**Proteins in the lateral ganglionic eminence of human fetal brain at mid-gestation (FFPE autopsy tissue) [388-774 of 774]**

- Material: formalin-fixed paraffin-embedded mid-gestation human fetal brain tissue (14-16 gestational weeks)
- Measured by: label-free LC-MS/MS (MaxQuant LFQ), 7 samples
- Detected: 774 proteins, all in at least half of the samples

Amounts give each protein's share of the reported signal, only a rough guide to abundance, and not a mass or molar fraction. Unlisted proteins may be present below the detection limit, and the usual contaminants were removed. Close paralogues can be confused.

AHCY (Adenosylhomocysteinase): 82 ppm; ANXA2/ANXA2P2 (Annexin A2): 81 ppm; DCTN1 (Dynactin subunit 1): 81 ppm; VAT1 (Synaptic vesicle membrane protein VAT-1 homolog): 81 ppm; PSPC1 (Paraspeckle component 1): 81 ppm; DEK (Protein DEK): 78 ppm; ARF1/ARF3 (ADP-ribosylation factor 1): 77 ppm; PRDX5 (Peroxiredoxin-5, mitochondrial): 77 ppm; NOVA2 (RNA-binding protein Nova-2): 77 ppm; CNRIP1 (CB1 cannabinoid receptor-interacting protein 1): 77 ppm.
RPLP2 (Large ribosomal subunit protein P2): 77 ppm; DCTN2 (Dynactin subunit 2): 77 ppm; IMPDH2 (Inosine-5'-monophosphate dehydrogenase 2): 76 ppm; TBCB (Tubulin-folding cofactor B): 76 ppm; RPS23 (Small ribosomal subunit protein uS12): 75 ppm; RPS4X (Small ribosomal subunit protein eS4, X isoform): 75 ppm; UGP2 (UTP--glucose-1-phosphate uridylyltransferase): 75 ppm; PPP2R5E (Serine/threonine-protein phosphatase 2A 56 kDa regulatory subunit epsilon isoform): 75 ppm; DDX3X/DDX3Y (ATP-dependent RNA helicase DDX3X): 74 ppm; MAT2A (S-adenosylmethionine synthase isoform type-2): 74 ppm.
LSM8 (U6 snRNA-associated Sm-like protein LSm8): 74 ppm; ACYP1 (Acylphosphatase-1): 73 ppm; SAFB (Scaffold attachment factor B1): 73 ppm; CAPZB (F-actin-capping protein subunit beta): 72 ppm; LIN7C/LIN7A (Protein lin-7 homolog C): 72 ppm; HDGF (Hepatoma-derived growth factor): 71 ppm; RPL9 (Large ribosomal subunit protein uL6): 71 ppm; NUDT5 (ADP-sugar pyrophosphatase): 70 ppm; CORO1A (Coronin-1A): 70 ppm; DNM1L (Dynamin-1-like protein): 70 ppm.
RAB10 (Ras-related protein Rab-10): 70 ppm; NAP1L1 (Nucleosome assembly protein 1-like 1): 70 ppm; DHX9 (ATP-dependent RNA helicase A): 69 ppm; MYG1 (MYG1 exonuclease): 69 ppm; NUMA1 (Nuclear mitotic apparatus protein 1): 69 ppm; IDH2 (Isocitrate dehydrogenase [NADP], mitochondrial): 69 ppm; CBR1 (Carbonyl reductase [NADPH] 1): 68 ppm; RPN1 (Dolichyl-diphosphooligosaccharide--protein glycosyltransferase subunit 1): 68 ppm; PDAP1 (28 kDa heat- and acid-stable phosphoprotein): 68 ppm; ATP5F1D (ATP synthase F(1) complex subunit delta, mitochondrial): 67 ppm.
PPP1R7 (Protein phosphatase 1 regulatory subunit 7): 67 ppm; RNASEH2C (Ribonuclease H2 subunit C): 66 ppm; GLUD1/GLUD2 (Glutamate dehydrogenase 1, mitochondrial): 66 ppm; SEPTIN7 (Septin-7): 66 ppm; HNRNPF (Heterogeneous nuclear ribonucleoprotein F): 66 ppm; RTCB (RNA-splicing ligase RtcB homolog): 66 ppm; CORO7 (Coronin-7): 66 ppm; QDPR (Dihydropteridine reductase): 66 ppm; MAPRE1 (Microtubule-associated protein RP/EB family member 1): 65 ppm; VDAC1 (Non-selective voltage-gated ion channel VDAC1): 65 ppm.
RUFY3 (Protein RUFY3): 65 ppm; LGALS1 (Galectin-1): 64 ppm; RPS21 (Small ribosomal subunit protein eS21): 64 ppm; NHERF1 (Na(+)/H(+) exchange regulatory cofactor NHE-RF1): 63 ppm; PFKL (ATP-dependent 6-phosphofructokinase, liver type): 63 ppm; COPG1 (Coatomer subunit gamma-1): 63 ppm; ALDH7A1 (Alpha-aminoadipic semialdehyde dehydrogenase): 63 ppm; RPS26/RPS26P11 (Small ribosomal subunit protein eS26): 62 ppm; EPN1 (Epsin-1): 62 ppm; AHCYL2 (Adenosylhomocysteinase 3): 62 ppm.
PSMB4 (Proteasome subunit beta type-4): 62 ppm; CTBP1 (C-terminal-binding protein 1): 62 ppm; RAB18 (Ras-related protein Rab-18): 61 ppm; GART (Trifunctional purine biosynthetic protein adenosine-3): 61 ppm; XRCC5 (X-ray repair cross-complementing protein 5): 60 ppm; CRK (Adapter molecule crk): 60 ppm; GNAQ (Guanine nucleotide-binding protein G(q) subunit alpha): 60 ppm; VPS35 (Vacuolar protein sorting-associated protein 35): 60 ppm; DLST (Dihydrolipoyllysine-residue succinyltransferase component of 2-oxoglutarate dehydrogenase complex, mitochondrial): 60 ppm; PSAT1 (Phosphoserine aminotransferase): 59 ppm.
APOA1 (Apolipoprotein A-I): 59 ppm; DARS1 (Aspartate--tRNA ligase, cytoplasmic): 58 ppm; CS (Citrate synthase, mitochondrial): 58 ppm; OTUB1 (Ubiquitin thioesterase OTUB1): 58 ppm; SNRPA1 (U2 small nuclear ribonucleoprotein A'): 58 ppm; VARS1 (Valine--tRNA ligase): 58 ppm; LASP1 (LIM and SH3 domain protein 1): 58 ppm; ARL3 (ADP-ribosylation factor-like protein 3): 58 ppm; TXNDC17 (Thioredoxin domain-containing protein 17): 58 ppm; SRSF11 (Serine/arginine-rich splicing factor 11): 57 ppm.
AHSG (Alpha-2-HS-glycoprotein): 57 ppm; CTSD (Cathepsin D): 57 ppm; SNRPD2 (Small nuclear ribonucleoprotein Sm D2): 56 ppm; SEPTIN9 (Septin-9): 56 ppm; PAK2 (Serine/threonine-protein kinase PAK 2): 56 ppm; FLNC (Filamin-C): 56 ppm; RPS6 (Small ribosomal subunit protein eS6): 55 ppm; YBX1 (Y-box-binding protein 1): 55 ppm; HCFC1 (Host cell factor 1): 55 ppm; PDXP (Chronophin): 54 ppm.
DCHS1 (Protocadherin-16): 54 ppm; AFDN (Afadin): 54 ppm; PPP1R14B (Protein phosphatase 1 regulatory subunit 14B): 54 ppm; SOD1 (Superoxide dismutase [Cu-Zn]): 54 ppm; PSMA1 (Proteasome subunit alpha type-1): 53 ppm; CBX3 (Chromobox protein homolog 3): 53 ppm; UBE2G1 (Ubiquitin-conjugating enzyme E2 G1): 52 ppm; ACBD7 (Acyl-CoA-binding domain-containing protein 7): 52 ppm; EIF2S3B/EIF2S3 (Eukaryotic translation initiation factor 2 subunit 3B): 52 ppm; RPL13A/RPL13AP3 (Large ribosomal subunit protein uL13): 52 ppm.
RPL4 (Large ribosomal subunit protein uL4): 51 ppm; RPS24 (Small ribosomal subunit protein eS24): 51 ppm; TAGLN2 (Transgelin-2): 51 ppm; ATAT1 (Alpha-tubulin N-acetyltransferase 1): 50 ppm; DUT (Deoxyuridine 5'-triphosphate nucleotidohydrolase, mitochondrial): 50 ppm; IGF2BP1 (Insulin-like growth factor 2 mRNA-binding protein 1): 50 ppm; ATIC (Bifunctional purine biosynthesis protein ATIC): 50 ppm; VAPB (Vesicle-associated membrane protein-associated protein B/C): 50 ppm; PAXX (Protein PAXX): 50 ppm; EIF4B (Eukaryotic translation initiation factor 4B): 50 ppm.
SHTN1 (Shootin-1): 49 ppm; RIDA (2-iminobutanoate/2-iminopropanoate deaminase): 49 ppm; SLC25A6 (ADP/ATP translocase 3): 49 ppm; ACOT7 (Cytosolic acyl coenzyme A thioester hydrolase): 49 ppm; PRKDC (DNA-dependent protein kinase catalytic subunit): 49 ppm; SMARCA5 (SWI/SNF-related matrix-associated actin-dependent regulator of chromatin subfamily A member 5): 49 ppm; VTN (Vitronectin): 49 ppm; IPO9 (Importin-9): 49 ppm; CEP170 (Centrosomal protein of 170 kDa): 48 ppm; RPL27A (Large ribosomal subunit protein uL15): 48 ppm.
MCM2 (DNA replication licensing factor MCM2): 48 ppm; PLS3/PLS1 (Plastin-3): 48 ppm; FUS (RNA-binding protein FUS): 48 ppm; DCLK2 (Serine/threonine-protein kinase DCLK2): 48 ppm; CBX1 (Chromobox protein homolog 1): 48 ppm; SLC3A2 (Amino acid transporter heavy chain SLC3A2): 47 ppm; TRMT112 (Multifunctional methyltransferase subunit TRM112-like protein): 47 ppm; CLU (Clusterin): 47 ppm; PDIA4 (Protein disulfide-isomerase A4): 47 ppm; ANXA1 (Annexin A1): 47 ppm.
EIF5 (Eukaryotic translation initiation factor 5): 46 ppm; AP2A1 (AP-2 complex subunit alpha-1): 46 ppm; PCMT1 (Protein-L-isoaspartate(D-aspartate) O-methyltransferase): 46 ppm; PPP1CB (Serine/threonine-protein phosphatase PP1-beta catalytic subunit): 46 ppm; RAP1B/RAP1A/RAP1BL (Ras-related protein Rap-1b): 46 ppm; KIF5B (Kinesin-1 heavy chain): 45 ppm; PSMC3 (26S proteasome regulatory subunit 6A): 45 ppm; CLSTN1 (Calsyntenin-1): 45 ppm; PMVK (Phosphomevalonate kinase): 45 ppm; EDF1 (Endothelial differentiation-related factor 1): 45 ppm.
SF3B2 (Splicing factor 3B subunit 2): 45 ppm; DHX15 (ATP-dependent RNA helicase DHX15): 45 ppm; UGDH (UDP-glucose 6-dehydrogenase): 45 ppm; CTNNB1 (Catenin beta-1): 45 ppm; RBP1 (Retinol-binding protein 1): 44 ppm; MACF1 (Microtubule-actin cross-linking factor 1, isoforms 1/2/3/4/5): 44 ppm; C4A/C4B (Complement C4-A): 44 ppm; ACTR1A (Alpha-centractin): 44 ppm; ISYNA1 (Inositol-3-phosphate synthase 1): 43 ppm; ATP5F1C (ATP synthase F(1) complex subunit gamma, mitochondrial): 43 ppm.
ACTR3 (Actin-related protein 3): 43 ppm; RNH1 (Ribonuclease inhibitor): 43 ppm; HUWE1 (E3 ubiquitin-protein ligase HUWE1): 43 ppm; IMPA1 (Inositol monophosphatase 1): 43 ppm; DDB1 (DNA damage-binding protein 1): 42 ppm; GRB2 (Growth factor receptor-bound protein 2): 42 ppm; SUPT16H (FACT complex subunit SPT16): 42 ppm; ACAT2 (Acetyl-CoA acetyltransferase, cytosolic): 41 ppm; CYB5R3 (NADH-cytochrome b5 reductase 3): 41 ppm; NUDT1 (Oxidized purine nucleoside triphosphate hydrolase): 41 ppm.
PPP1CC (Serine/threonine-protein phosphatase PP1-gamma catalytic subunit): 41 ppm; UBXN1 (UBX domain-containing protein 1): 41 ppm; UBA2 (SUMO-activating enzyme subunit 2): 40 ppm; PSMB3 (Proteasome subunit beta type-3): 40 ppm; MCM7 (DNA replication licensing factor MCM7): 40 ppm; GRHPR (Glyoxylate reductase/hydroxypyruvate reductase): 40 ppm; MAP1LC3B/MAP1LC3B2 (Microtubule-associated protein 1 light chain 3 beta): 40 ppm; DDX6 (Probable ATP-dependent RNA helicase DDX6): 39 ppm; STXBP1 (Syntaxin-binding protein 1): 39 ppm; RPL14 (Large ribosomal subunit protein eL14): 38 ppm.
RPS12 (Small ribosomal subunit protein eS12): 38 ppm; ACP1 (Low molecular weight phosphotyrosine protein phosphatase): 38 ppm; PPAT (Amidophosphoribosyltransferase): 38 ppm; PFDN6 (Prefoldin subunit 6): 38 ppm; LGALS3BP (Galectin-3-binding protein): 38 ppm; PSMA7/PSMA8 (Proteasome subunit alpha type-7): 38 ppm; DTD1 (D-aminoacyl-tRNA deacylase 1): 37 ppm; PLIN3 (Perilipin-3): 37 ppm; SSBP1 (Single-stranded DNA-binding protein, mitochondrial): 37 ppm; FKBP3 (Peptidyl-prolyl cis-trans isomerase FKBP3): 37 ppm.
ADD1 (Alpha-adducin): 37 ppm; DDX5 (Probable ATP-dependent RNA helicase DDX5): 37 ppm; RPRD1B (Regulation of nuclear pre-mRNA domain-containing protein 1B): 37 ppm; LSM5 (U6 snRNA-associated Sm-like protein LSm5): 37 ppm; MAP7D1 (MAP7 domain-containing protein 1): 37 ppm; IGKC (Immunoglobulin kappa constant): 36 ppm; LEMD2 (LEM domain-containing protein 2): 36 ppm; SRI (Sorcin): 36 ppm; EIF3A (Eukaryotic translation initiation factor 3 subunit A): 36 ppm; ATP1A1 (Sodium/potassium-transporting ATPase subunit alpha-1): 36 ppm.
RBM14 (RNA-binding protein 14): 36 ppm; CLNS1A (Methylosome subunit pICln): 36 ppm; CPSF6 (Cleavage and polyadenylation specificity factor subunit 6): 36 ppm; PRKACB (cAMP-dependent protein kinase catalytic subunit beta): 36 ppm; PSMC2 (26S proteasome regulatory subunit 7): 35 ppm; TARS1 (Threonine--tRNA ligase 1, cytoplasmic): 35 ppm; EIF2S1 (Eukaryotic translation initiation factor 2 subunit 1): 35 ppm; CCAR2 (Cell cycle and apoptosis regulator protein 2): 35 ppm; CAPN1 (Calpain-1 catalytic subunit): 35 ppm; DNM1 (Dynamin-1): 34 ppm.
LARP1 (La-related protein 1): 34 ppm; ECH1 (Delta(3,5)-Delta(2,4)-dienoyl-CoA isomerase, mitochondrial): 34 ppm; CRABP1 (Cellular retinoic acid-binding protein 1): 34 ppm; ATP6V1A (V-type proton ATPase catalytic subunit A): 34 ppm; YWHAB (14-3-3 protein beta/alpha): 34 ppm; SLC25A5 (ADP/ATP translocase 2): 33 ppm; SPIN1 (Spindlin-1): 33 ppm; PPP3CA (Protein phosphatase 3 catalytic subunit alpha): 33 ppm; DNAJC9 (DnaJ homolog subfamily C member 9): 32 ppm; IQGAP1 (Ras GTPase-activating-like protein IQGAP1): 32 ppm.
SNRNP70 (U1 small nuclear ribonucleoprotein 70 kDa): 32 ppm; RAB5A (Ras-related protein Rab-5A): 32 ppm; HYOU1 (Hypoxia up-regulated protein 1): 32 ppm; PCNA (Proliferating cell nuclear antigen): 32 ppm; SRC (Proto-oncogene tyrosine-protein kinase Src): 32 ppm; AARS1 (Alanine--tRNA ligase, cytoplasmic): 32 ppm; PLEC (Plectin): 31 ppm; PSMD2 (26S proteasome non-ATPase regulatory subunit 2): 31 ppm; HSPH1 (Heat shock protein 105 kDa): 31 ppm; TRAPPC3 (Trafficking protein particle complex subunit 3): 31 ppm.
APMAP (Adipocyte plasma membrane-associated protein): 31 ppm; ISOC1 (Isochorismatase domain-containing protein 1): 30 ppm; SFXN1 (Sideroflexin-1): 30 ppm; PTPRF (Receptor-type tyrosine-protein phosphatase F): 30 ppm; OGA (Protein O-GlcNAcase): 30 ppm; EPHA4 (Ephrin type-A receptor 4): 29 ppm; GET3 (ATPase GET3): 29 ppm; KCTD12 (BTB/POZ domain-containing protein KCTD12): 29 ppm; CALB2 (Calretinin): 29 ppm; HSD17B4 (Peroxisomal multifunctional enzyme type 2): 29 ppm.
NDUFS3 (NADH dehydrogenase [ubiquinone] iron-sulfur protein 3, mitochondrial): 29 ppm; PTPRZ1 (Receptor-type tyrosine-protein phosphatase zeta): 29 ppm; YTHDF2 (YTH domain-containing family protein 2): 29 ppm; COPA (Coatomer subunit alpha): 29 ppm; PAFAH1B1 (Platelet-activating factor acetylhydrolase IB subunit beta): 28 ppm; U2AF2 (Splicing factor U2AF 65 kDa subunit): 28 ppm; LSAMP (Limbic system-associated membrane protein): 28 ppm; UBE2K (Ubiquitin-conjugating enzyme E2 K): 28 ppm; CLTA (Clathrin light chain A): 28 ppm; EPB41L3 (Band 4.1-like protein 3): 28 ppm.
ETFB (Electron transfer flavoprotein subunit beta): 28 ppm; RAB6B (Ras-related protein Rab-6B): 28 ppm; PRKAR2B (cAMP-dependent protein kinase type II-beta regulatory subunit): 28 ppm; HDHD2 (Haloacid dehalogenase-like hydrolase domain-containing protein 2): 28 ppm; CPSF7 (Cleavage and polyadenylation specificity factor subunit 7): 27 ppm; FDPS (Farnesyl pyrophosphate synthase): 27 ppm; NSF (Vesicle-fusing ATPase): 27 ppm; HK1 (Hexokinase-1): 27 ppm; SMARCE1 (SWI/SNF-related matrix-associated actin-dependent regulator of chromatin subfamily E member 1): 27 ppm; FGA (Fibrinogen alpha chain): 27 ppm.
PRDX3 (Thioredoxin-dependent peroxide reductase, mitochondrial): 27 ppm; PGM2L1 (Glucose 1,6-bisphosphate synthase): 27 ppm; MARCKS (Myristoylated alanine-rich C-kinase substrate): 27 ppm; ATP6V1G2 (V-type proton ATPase subunit G 2): 27 ppm; PDCD6IP (Programmed cell death 6-interacting protein): 27 ppm; SMU1 (WD40 repeat-containing protein SMU1): 27 ppm; SMARCC2 (SWI/SNF complex subunit SMARCC2): 26 ppm; DIABLO (Diablo IAP-binding mitochondrial protein): 26 ppm; MECP2 (Methyl-CpG-binding protein 2): 26 ppm; P4HB (Protein disulfide-isomerase): 26 ppm.
C11orf54 (Ester hydrolase C11orf54): 26 ppm; SNRPF (Small nuclear ribonucleoprotein F): 26 ppm; ETF1 (Eukaryotic peptide chain release factor subunit 1): 26 ppm; EFNB1 (Ephrin-B1): 26 ppm; SORD (Sorbitol dehydrogenase): 26 ppm; ADD2 (Beta-adducin): 25 ppm; FN1 (Fibronectin): 25 ppm; RPL29 (Large ribosomal subunit protein eL29): 25 ppm; HIP1R (Huntingtin-interacting protein 1-related protein): 25 ppm; C12orf57 (Protein C10): 25 ppm.
PSMC6 (26S proteasome regulatory subunit 10B): 25 ppm; GAP43 (Neuromodulin): 25 ppm; HNRNPL (Heterogeneous nuclear ribonucleoprotein L): 25 ppm; PFKM (ATP-dependent 6-phosphofructokinase, muscle type): 24 ppm; SERPINB6 (Serpin B6): 24 ppm; CHL1 (Neural cell adhesion molecule L1-like protein): 24 ppm; LARS1 (Leucine--tRNA ligase, cytoplasmic): 24 ppm; SLIRP (SRA stem-loop-interacting RNA-binding protein, mitochondrial): 24 ppm; SERPINA3 (Alpha-1-antichymotrypsin): 24 ppm; KHDRBS1 (KH domain-containing, RNA-binding, signal transduction-associated protein 1): 24 ppm.
USP10 (Ubiquitin carboxyl-terminal hydrolase 10): 24 ppm; VPS4A (Vacuolar protein sorting-associated protein 4A): 23 ppm; SCFD1 (Sec1 family domain-containing protein 1): 23 ppm; EIF3B (Eukaryotic translation initiation factor 3 subunit B): 23 ppm; TARDBP (TAR DNA-binding protein 43): 23 ppm; GARS1 (Glycine--tRNA ligase): 23 ppm; G3BP1 (Ras GTPase-activating protein-binding protein 1): 23 ppm; PTPN11 (Tyrosine-protein phosphatase non-receptor type 11): 23 ppm; ILKAP (Integrin-linked kinase-associated serine/threonine phosphatase 2C): 23 ppm; SELENBP1 (Methanethiol oxidase): 22 ppm.
PFKP (ATP-dependent 6-phosphofructokinase, platelet type): 22 ppm; CSNK2A1/CSNK2A3 (Casein kinase II subunit alpha): 22 ppm; XPNPEP1 (Xaa-Pro aminopeptidase 1): 22 ppm; CDC42 (Cell division control protein 42 homolog): 22 ppm; LLGL1 (Lethal(2) giant larvae protein homolog 1): 22 ppm; TSTD1 (Thiosulfate:glutathione sulfurtransferase): 21 ppm; TFG (Protein TFG): 21 ppm; TPM1 (Tropomyosin alpha-1 chain): 21 ppm; MYO18A (Unconventional myosin-XVIIIa): 21 ppm; FGG (Fibrinogen gamma chain): 21 ppm.
IGSF3 (Immunoglobulin superfamily member 3): 21 ppm; EFTUD2 (116 kDa U5 small nuclear ribonucleoprotein component): 21 ppm; PREP (Prolyl endopeptidase): 21 ppm; CMPK1 (UMP-CMP kinase): 21 ppm; EIF4A3 (Eukaryotic initiation factor 4A-III): 20 ppm; COMT (Catechol O-methyltransferase): 20 ppm; DDX1 (ATP-dependent RNA helicase DDX1): 20 ppm; SERPINF1 (Pigment epithelium-derived factor): 20 ppm; EIF3F (Eukaryotic translation initiation factor 3 subunit F): 20 ppm; DDOST (Dolichyl-diphosphooligosaccharide--protein glycosyltransferase 48 kDa subunit): 20 ppm.
MRI1 (Methylthioribose-1-phosphate isomerase): 19 ppm; KBTBD11 (Kelch repeat and BTB domain-containing protein 11): 19 ppm; NRBP1 (Nuclear receptor-binding protein): 19 ppm; DCTN4 (Dynactin subunit 4): 19 ppm; FBLN1 (Fibulin-1): 19 ppm; PSMB2 (Proteasome subunit beta type-2): 19 ppm; GSN (Gelsolin): 19 ppm; GPX1 (Glutathione peroxidase 1): 19 ppm; ARHGAP1 (Rho GTPase-activating protein 1): 18 ppm; SHMT2 (Serine hydroxymethyltransferase, mitochondrial): 18 ppm.
ZNF428 (Zinc finger protein 428): 18 ppm; SRGAP2/SRGAP2B/SRGAP2C (SLIT-ROBO Rho GTPase-activating protein 2): 18 ppm; SLC1A3 (Excitatory amino acid transporter 1): 18 ppm; RNMT (mRNA cap guanine-N(7) methyltransferase): 18 ppm; GNL1 (Guanine nucleotide-binding protein-like 1): 18 ppm; GIT1 (ARF GTPase-activating protein GIT1): 18 ppm; IDH1 (Isocitrate dehydrogenase [NADP] cytoplasmic): 18 ppm; PPP2R2A (Serine/threonine-protein phosphatase 2A 55 kDa regulatory subunit B alpha isoform): 18 ppm; EXOSC6 (Exosome complex component MTR3): 17 ppm; PCNP (PEST proteolytic signal-containing nuclear protein): 17 ppm.
BCAN (Brevican core protein): 17 ppm; COL6A1 (Collagen alpha-1(VI) chain): 17 ppm; GFAP (Glial fibrillary acidic protein): 16 ppm; ERP29 (Endoplasmic reticulum resident protein 29): 16 ppm; SNAP91 (Clathrin coat assembly protein AP180): 16 ppm; PGM1 (Phosphoglucomutase-1): 16 ppm; PLXNA4 (Plexin-A4): 16 ppm; LZIC (Protein LZIC): 15 ppm; LMNA (Prelamin-A/C): 15 ppm; TP53BP1 (TP53-binding protein 1): 15 ppm.
COPS8 (COP9 signalosome complex subunit 8): 15 ppm; QKI (KH domain-containing RNA-binding protein QKI): 15 ppm; FLNB (Filamin-B): 15 ppm; CNPY2 (Protein canopy homolog 2): 15 ppm; RAB3A (Ras-related protein Rab-3A): 15 ppm; SHPK (Sedoheptulokinase): 15 ppm; MCM6 (DNA replication licensing factor MCM6): 15 ppm; PDXK (Pyridoxal kinase): 15 ppm; EIF1AX/EIF1AY (Eukaryotic translation initiation factor 1A, X-chromosomal): 15 ppm; EIF3C/EIF3CL (Eukaryotic translation initiation factor 3 subunit C): 15 ppm.
RPL18A (Large ribosomal subunit protein eL20): 14 ppm; WASF1 (Actin-binding protein WASF1): 14 ppm; GNA11/GNA14 (Guanine nucleotide-binding protein subunit alpha-11): 14 ppm; FLOT1 (Flotillin-1): 14 ppm; HSPG2 (Basement membrane-specific heparan sulfate proteoglycan core protein): 13 ppm; OSBP (Oxysterol-binding protein 1): 13 ppm; TCEAL3/TCEAL6/TCEAL5 (Transcription elongation factor A protein-like 3): 13 ppm; NUDT11/NUDT10 (Diphosphoinositol polyphosphate phosphohydrolase 3-beta): 13 ppm; TUFM (Elongation factor Tu, mitochondrial): 13 ppm; IGFBP2 (Insulin-like growth factor-binding protein 2): 13 ppm.
STX12 (Syntaxin-12): 12 ppm; VCL (Vinculin): 12 ppm; PSME3 (Proteasome activator complex subunit 3): 12 ppm; RAB5B (Ras-related protein Rab-5B): 12 ppm; PKN1 (Serine/threonine-protein kinase N1): 12 ppm; SF3B4 (Splicing factor 3B subunit 4): 11 ppm; RAP1GDS1 (Rap1 GTPase-GDP dissociation stimulator 1): 11 ppm; RTN1 (Reticulon-1): 10 ppm; LAP3 (Cytosol aminopeptidase): 10 ppm; MYH9 (Myosin-9): 10 ppm.
ATXN10 (Ataxin-10): 10 ppm; NEFL (Neurofilament light polypeptide): 9.8 ppm; CASK (Peripheral plasma membrane protein CASK): 9.2 ppm; C19orf25 (UPF0449 protein C19orf25): 9.2 ppm; NEO1 (Neogenin): 9.2 ppm; AKAP12 (A-kinase anchor protein 12): 8.6 ppm; GSS (Glutathione synthetase): 8.5 ppm; ATP6V1D (V-type proton ATPase subunit D): 8 ppm; ALDH3A2 (Aldehyde dehydrogenase family 3 member A2): 7.8 ppm; PKIA (cAMP-dependent protein kinase inhibitor alpha): 6.7 ppm.
CAP1 (Adenylyl cyclase-associated protein 1): 6.6 ppm; TLN1 (Talin-1): 6.6 ppm; TPP1 (Tripeptidyl-peptidase 1): 6.3 ppm; NDUFA13 (NADH dehydrogenase [ubiquinone] 1 alpha subcomplex subunit 13): 6.3 ppm; SART3 (Spliceosome associated factor 3, U4/U6 recycling protein): 5.9 ppm; AHNAK (Neuroblast differentiation-associated protein AHNAK): 3.1 ppm; CNP (2',3'-cyclic-nucleotide 3'-phosphodiesterase): 2.7 ppm.